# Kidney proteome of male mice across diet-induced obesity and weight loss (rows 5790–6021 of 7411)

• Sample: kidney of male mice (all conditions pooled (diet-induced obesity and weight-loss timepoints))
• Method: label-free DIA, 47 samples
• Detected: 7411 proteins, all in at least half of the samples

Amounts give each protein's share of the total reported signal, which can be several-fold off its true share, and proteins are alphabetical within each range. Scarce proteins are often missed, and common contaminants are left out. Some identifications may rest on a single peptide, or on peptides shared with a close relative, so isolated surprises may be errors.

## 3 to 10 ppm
• Adam9 (Disintegrin and metalloproteinase domain-containing protein 9) [Q61072]
• Aebp1 (Adipocyte enhancer-binding protein 1) [Q640N1]
• Ag2 (Uncharacterized protein C11orf96 homolog) [Q3UPL5]
• Aldh18a1 (Delta-1-pyrroline-5-carboxylate synthase) [Q9Z110]
• Amy1 (Alpha-amylase 1) [P00687]
• Anapc4 (Anaphase-promoting complex subunit 4) [Q91W96]
• Ang (Angiogenin) [P21570]
• Ankle2 (Ankyrin repeat and LEM domain-containing protein 2) [Q6P1H6]
• Ankrd44 (Serine/threonine-protein phosphatase 6 regulatory ankyrin repeat subunit B) [B2RXR6]
• Aqp7 (Aquaporin-7) [O54794]
• Aqr (RNA helicase aquarius) [Q8CFQ3]
• Arfrp1 (ADP-ribosylation factor-related protein 1) [Q8BXL7]
• Arhgef28 (Rho guanine nucleotide exchange factor 28) [P97433]
• Arl10 (ADP-ribosylation factor-like protein 10) [Q9QXJ4]
• Arl14 (ADP-ribosylation factor-like protein 14) [Q3SXC5]
• Asap1 (Arf-GAP with SH3 domain, ANK repeat and PH domain-containing protein 1) [Q9QWY8]
• Asf1a (Histone chaperone ASF1A) [Q9CQE6]
• Bop1 (Ribosome biogenesis protein BOP1) [P97452]
• C1qa (Complement C1q subcomponent subunit A) [P98086]
• Caskin2 (Caskin-2) [Q8VHK1]
• Cckar (Cholecystokinin receptor type A) [O08786]
• Ccz1 (Vacuolar fusion protein CCZ1 homolog) [Q8C1Y8]
• Cdc37l1 (Hsp90 co-chaperone Cdc37-like 1) [Q9CZP7]
• Cdc42bpg (Serine/threonine-protein kinase MRCK gamma) [Q80UW5]
• Cdc42ep4 (Cdc42 effector protein 4) [Q9JM96]
• Cdk2 (Cyclin-dependent kinase 2) [P97377]
• Cdk4 (Cyclin-dependent kinase 4) [P30285]
• Ceacam2 (Cell adhesion molecule CEACAM2) [Q925P2]
• Cela2a (Chymotrypsin-like elastase family member 2A) [P05208]
• Cfap20 (Cilia- and flagella-associated protein 20) [Q8BTU1]
• Chchd4 (Mitochondrial intermembrane space import and assembly protein 40) [Q8VEA4]
• Chd5 (Chromodomain-helicase-DNA-binding protein 5) [A2A8L1]
• Chmp7 (Charged multivesicular body protein 7) [Q8R1T1]
• Cldn3 (Claudin-3) [Q9Z0G9]
• Clec2d (C-type lectin domain family 2 member D) [Q91V08]
• Cmtm8 (CKLF-like MARVEL transmembrane domain-containing protein 8) [Q9CZR4]
• Cnnm3 (Metal transporter CNNM3) [Q32NY4]
• Cnnm4 (Metal transporter CNNM4) [Q69ZF7]
• Coa6 (Cytochrome c oxidase assembly factor 6 homolog) [Q8BGD8]
• Cobl (Protein cordon-bleu) [Q5NBX1]
• Cop1 (E3 ubiquitin-protein ligase COP1) [Q9R1A8]
• Coprs (Coordinator of PRMT5 and differentiation stimulator) [Q9CQ13]
• Copz2 (Coatomer subunit zeta-2) [Q9JHH9]
• Coro2a (Coronin-2A) [Q8C0P5]
• Cpn2 (Carboxypeptidase N subunit 2) [Q9DBB9]
• Ctu2 (Cytoplasmic tRNA 2-thiolation protein 2) [Q3U308]
• Cwc27 (Spliceosome-associated protein CWC27 homolog) [Q3TKY6]
• Cx3cl1 (Fractalkine) [O35188]
• Cyb561d1 (Probable transmembrane reductase CYB561D1) [A2AE42]
• Cyp1b1 (Cytochrome P450 1B1) [Q64429]
• Dap (Death-associated protein 1) [Q91XC8]
• Dctpp1 (dCTP pyrophosphatase 1) [Q9QY93]
• Depdc7 (DEP domain-containing protein 7) [Q91WS7]
• Dimt1 (Dimethyladenosine transferase) [Q9D0D4]
• Dkk4 (Dickkopf-related protein 4) [Q8VEJ3]
• Dlgap4 (Disks large-associated protein 4) [B1AZP2]
• Dmap1 (DNA methyltransferase 1-associated protein 1) [Q9JI44]
• Dph1 (2-(3-amino-3-carboxypropyl)histidine synthase subunit 1) [Q5NCQ5]
• Ece1 (Endothelin-converting enzyme 1) [Q4PZA2]
• Eloa (Elongin-A) [Q8CB77]
• Emx1 (Homeobox protein EMX1) [Q04742]
• Ercc2 (General transcription and DNA repair factor IIH helicase subunit XPD) [O08811]
• Erf (ETS domain-containing transcription factor ERF) [P70459]
• Esrp1 (Epithelial splicing regulatory protein 1) [Q3US41]
• Fam117b (Protein FAM117B) [Q3U3E2]
• Fam120b (Constitutive coactivator of peroxisome proliferator-activated receptor gamma) [Q6RI63]
• Fcer1g (High affinity immunoglobulin epsilon receptor subunit gamma) [P20491]
• Fhip1a (FHF complex subunit HOOK-interacting protein 1A) [Q505K2]
• Fig4 (Polyphosphoinositide phosphatase) [Q91WF7]
• Ftsj3 (pre-rRNA 2'-O-ribose RNA methyltransferase FTSJ3) [Q9DBE9]
• Fv1 (Friend virus susceptibility protein 1) [P70213]
• Fyttd1 (UAP56-interacting factor) [Q91Z49]
• Fzd1 (Frizzled-1) [O70421]
• Gbp3 (Guanylate-binding protein 3) [Q61107]
• Gna12 (Guanine nucleotide-binding protein subunit alpha-12) [P27600]
• Golga1 (Golgin subfamily A member 1) [Q9CW79]
• Gtf2h2 (General transcription factor IIH subunit 2) [Q9JIB4]
• H2-Eb1 (H-2 class II histocompatibility antigen, E-D beta chain) [P01915]
• H2-Q8 (H-2 class I histocompatibility antigen, Q8 alpha chain) [P14430]
• Habp4 (Intracellular hyaluronan-binding protein 4) [Q9JKS5]
• Hdac3 (Histone deacetylase 3) [O88895]
• Helb (DNA helicase B) [Q6NVF4]
• Hgh1 (Protein HGH1 homolog) [Q8C3I8]
• Hmg20a (High mobility group protein 20A) [Q9DC33]
• Homer3 (Homer protein homolog 3) [Q99JP6]
• Hs6st1 (Heparan-sulfate 6-O-sulfotransferase 1) [Q9QYK5]
• Ifit1 (Antiviral innate immune response effector IFIT1) [Q64282]
• Ift172 (Intraflagellar transport protein 172 homolog) [Q6VH22]
• Ift25 (Intraflagellar transport protein 25 homolog) [Q9D6H2]
• Ift80 (Intraflagellar transport protein 80 homolog) [Q8K057]
• Igfbp2 (Insulin-like growth factor-binding protein 2) [P47877]
• Il1rap (Interleukin-1 receptor accessory protein) [Q61730]
• Impact (Protein IMPACT) [O55091]
• Insl3 (Insulin-like 3) [O09107]
• Ints10 (Integrator complex subunit 10) [Q8K2A7]
• Ints15 (Integrator complex subunit 15) [Q8BGA7]
• Ints2 (Integrator complex subunit 2) [Q80UK8]
• Itgb2 (Integrin beta-2) [P11835]
• Itpk1 (Inositol-tetrakisphosphate 1-kinase) [Q8BYN3]
• Itpkc (Inositol-trisphosphate 3-kinase C) [Q7TS72]
• Kcmf1 (E3 ubiquitin-protein ligase KCMF1) [Q80UY2]
• Kctd21 (BTB/POZ domain-containing protein KCTD21) [Q3URF8]
• Kdm2a (Lysine-specific demethylase 2A) [P59997]
• Kif21b (Kinesin-like protein KIF21B) [Q9QXL1]
• Klhdc4 (Kelch domain-containing protein 4) [Q921I2]
• Klhl22 (Kelch-like protein 22) [Q99JN2]
• Kpna2 (Importin subunit alpha-1) [P52293]
• Ksr2 (Kinase suppressor of Ras 2) [Q3UVC0]
• Ldb1 (LIM domain-binding protein 1) [P70662]
• Llph (Protein LLP homolog) [Q9D945]
• Lpar1 (Lysophosphatidic acid receptor 1) [P61793]
• Lpcat2 (Lysophosphatidylcholine acyltransferase 2) [Q8BYI6]
• Lsg1 (Large subunit GTPase 1 homolog) [Q3UM18]
• Maco1 (Macoilin) [Q7TQE6]
• Map7d1 (MAP7 domain-containing protein 1) [A2AJI0]
• Mapkap1 (Target of rapamycin complex 2 subunit MAPKAP1) [Q8BKH7]
• Matn2 (Matrilin-2) [O08746]
• Mcl1 (Induced myeloid leukemia cell differentiation protein Mcl-1 homolog) [P97287]
• Mettl13 (eEF1A lysine and N-terminal methyltransferase) [Q91YR5]
• Mgat3 (Beta-1,4-mannosyl-glycoprotein 4-beta-N-acetylglucosaminyltransferase) [Q10470]
• Mgat4b (Alpha-1,3-mannosyl-glycoprotein 4-beta-N-acetylglucosaminyltransferase B) [Q812F8]
• Mical1 ([F-actin]-monooxygenase MICAL1) [Q8VDP3]
• Mta1 (Metastasis-associated protein MTA1) [Q8K4B0]
• Mthfr (Methylenetetrahydrofolate reductase (NADPH)) [Q9WU20]
• Myo10 (Unconventional myosin-X) [F8VQB6]
• Naa38 (N-alpha-acetyltransferase 38, NatC auxiliary subunit) [Q9D2U5]
• Nacc1 (Nucleus accumbens-associated protein 1) [Q7TSZ8]
• Nanog (Homeobox protein NANOG) [Q80Z64]
• Nelfa (Negative elongation factor A) [Q8BG30]
• Noc3l (Nucleolar complex protein 3 homolog) [Q8VI84]
• Nudt13 (NAD(P)H pyrophosphatase NUDT13, mitochondrial) [Q8JZU0]
• Nup188 (Nucleoporin NUP188) [Q6ZQH8]
• Nvl (Nuclear valosin-containing protein-like) [Q9DBY8]
• Nxn (Nucleoredoxin) [P97346]
• Ogfod2 (2-oxoglutarate and iron-dependent oxygenase domain-containing protein 2) [Q9CQ04]
• P01660 (Ig kappa chain V-III region PC 3741/TEPC 111)
• P01741 (Ig heavy chain V region)
• Papolg (Poly(A) polymerase gamma) [Q6PCL9]
• Pard3 (Partitioning defective 3 homolog) [Q99NH2]
• Paxbp1 (PAX3- and PAX7-binding protein 1) [P58501]
• Pcm1 (Pericentriolar material 1 protein) [Q9R0L6]
• Pdlim4 (PDZ and LIM domain protein 4) [P70271]
• Pex13 (Peroxisomal membrane protein PEX13) [Q9D0K1]
• Pglyrp2 (N-acetylmuramoyl-L-alanine amidase) [Q8VCS0]
• Phospho2 (Pyridoxal phosphate phosphatase PHOSPHO2) [Q9D9M5]
• Pih1d1 (PIH1 domain-containing protein 1) [Q9CQJ2]
• Pla2g6 (85/88 kDa calcium-independent phospholipase A2) [P97819]
• Pla2r1 (Secretory phospholipase A2 receptor) [Q62028]
• Polr3c (DNA-directed RNA polymerase III subunit RPC3) [Q9D483]
• Pomt2 (Protein O-mannosyl-transferase 2) [Q8BGQ4]
• Ppil3 (Peptidyl-prolyl cis-trans isomerase-like 3) [Q9D6L8]
• Ppip5k2 (Inositol hexakisphosphate and diphosphoinositol-pentakisphosphate kinase 2) [Q6ZQB6]
• Prex1 (Phosphatidylinositol 3,4,5-trisphosphate-dependent Rac exchanger 1 protein) [Q69ZK0]
• Prex2 (Phosphatidylinositol 3,4,5-trisphosphate-dependent Rac exchanger 2 protein) [Q3LAC4]
• Prkd2 (Serine/threonine-protein kinase D2) [Q8BZ03]
• Ptpn2 (Tyrosine-protein phosphatase non-receptor type 2) [Q06180]
• Ptpn21 (Tyrosine-protein phosphatase non-receptor type 21) [Q62136]
• Pttg1ip (Pituitary tumor-transforming gene 1 protein-interacting protein) [Q8R143]
• Pwp1 (Periodic tryptophan protein 1 homolog) [Q99LL5]
• Q0VG49 (Uncharacterized protein C15orf61 homolog)
• Qsox2 (Sulfhydryl oxidase 2) [Q3TMX7]
• Rab29 (Ras-related protein Rab-7L1) [Q91YQ1]
• Rab38 (Ras-related protein Rab-38) [Q8QZZ8]
• Rasa2 (Ras GTPase-activating protein 2) [P58069]
• Rassf6 (Ras association domain-containing protein 6) [Q80UQ2]
• Rassf8 (Ras association domain-containing protein 8) [Q8CJ96]
• Rbfa (Putative ribosome-binding factor A, mitochondrial) [Q6P3B9]
• Rcsd1 (CapZ-interacting protein) [Q3UZA1]
• Rfc5 (Replication factor C subunit 5) [Q9D0F6]
• Rhpn1 (Rhophilin-1) [Q61085]
• Ring1 (E3 ubiquitin-protein ligase RING1) [O35730]
• Ripor1 (Rho family-interacting cell polarization regulator 1) [Q68FE6]
• Rnaseh2b (Ribonuclease H2 subunit B) [Q80ZV0]
• Rnf31 (E3 ubiquitin-protein ligase RNF31) [Q924T7]
• Rprd2 (Regulation of nuclear pre-mRNA domain-containing protein 2) [Q6NXI6]
• Rwdd2b (RWD domain-containing protein 2B) [Q99M03]
• Saa4 (Serum amyloid A-4 protein) [P31532]
• Sc5d (Lathosterol oxidase) [O88822]
• Scd1 (Acyl-CoA desaturase 1) [P13516]
• Scgb1a1 (Uteroglobin) [Q06318]
• Scoc (Short coiled-coil protein) [Q78YZ6]
• Sec14l2 (SEC14-like protein 2) [Q99J08]
• Serpina10 (Protein Z-dependent protease inhibitor) [Q8R121]
• Serpinb7 (Serpin B7) [Q9D695]
• Setdb1 (Histone-lysine N-methyltransferase SETDB1) [O88974]
• Shank2 (SH3 and multiple ankyrin repeat domains protein 2) [Q80Z38]
• Shb (SH2 domain-containing adapter protein B) [Q6PD21]
• Sidt2 (SID1 transmembrane family member 2) [Q8CIF6]
• Slc36a2 (Proton-coupled amino acid transporter 2) [Q8BHK3]
• Slc39a14 (Metal cation symporter ZIP14) [Q75N73]
• Slc50a1 (Sugar transporter SWEET1) [Q9CXK4]
• Slc7a6os (Probable RNA polymerase II nuclear localization protein SLC7A6OS) [Q7TPE5]
• Snrnp27 (U4/U6.U5 small nuclear ribonucleoprotein 27 kDa protein) [Q8K194]
• Snx21 (Sorting nexin-21) [Q3UR97]
• Snx30 (Sorting nexin-30) [Q8CE50]
• Sos1 (Son of sevenless homolog 1) [Q62245]
• Stk16 (Serine/threonine-protein kinase 16) [O88697]
• Ston1 (Stonin-1) [Q8CDJ8]
• Tanc2 (Protein TANC2) [A2A690]
• Tex10 (Testis-expressed protein 10) [Q3URQ0]
• Tfap2a/Tfap2b/Tfap2e (Transcription factor AP-2-alpha) [P34056]
• Thy1 (Thy-1 membrane glycoprotein) [P01831]
• Tlr3 (Toll-like receptor 3) [Q99MB1]
• Tmem120b (Transmembrane protein 120B) [Q3TA38]
• Tmem267 (Transmembrane protein 267) [Q8VDR5]
• Tmem62 (Transmembrane protein 62) [Q8BXJ9]
• Tnnt2 (Troponin T, cardiac muscle) [P50752]
• Tox4 (TOX high mobility group box family member 4) [Q8BU11]
• Trim65 (E3 ubiquitin-protein ligase TRIM65) [Q8BFW4]
• Trmt6 (tRNA (adenine(58)-N(1))-methyltransferase non-catalytic subunit TRM6) [Q8CE96]
• Trub2 (Pseudouridylate synthase TRUB2, mitochondrial) [Q91WG3]
• Tsen15 (tRNA-splicing endonuclease subunit Sen15) [Q8R3W5]
• Ttc33 (Tetratricopeptide repeat protein 33) [Q9D6K7]
• Tyms (Thymidylate synthase) [P07607]
• Ubl7 (Ubiquitin-like protein 7) [Q91W67]
• Ubr2 (E3 ubiquitin-protein ligase UBR2) [Q6WKZ8]
• Uxs1 (UDP-glucuronic acid decarboxylase 1) [Q91XL3]
• Vps37a (Vacuolar protein sorting-associated protein 37A) [Q8CHS8]
• Vps37b (Vacuolar protein sorting-associated protein 37B) [Q8R0J7]
• Wapl (Wings apart-like protein homolog) [Q65Z40]
• Wdfy2 (WD repeat and FYVE domain-containing protein 2) [Q8BUB4]
• Wdr24 (GATOR2 complex protein WDR24) [Q8CFJ9]
• Wwc2 (Protein WWC2) [Q6NXJ0]
• Xrcc1 (DNA repair protein XRCC1) [Q60596]
• Zc3h14 (Zinc finger CCCH domain-containing protein 14) [Q8BJ05]
• Zfand2b (AN1-type zinc finger protein 2B) [Q91X58]
• Zhx2 (Zinc fingers and homeoboxes protein 2) [Q8C0C0]
• Zmynd11 (Zinc finger MYND domain-containing protein 11) [Q8R5C8]
• Znf281 (Zinc finger protein 281) [Q99LI5]
• Znf512 (Zinc finger protein 512) [Q69Z99]
• Znf830 (Zinc finger protein 830) [Q8R1N0]
• Zswim4 (Zinc finger SWIM domain-containing protein 4) [Q8C7B8]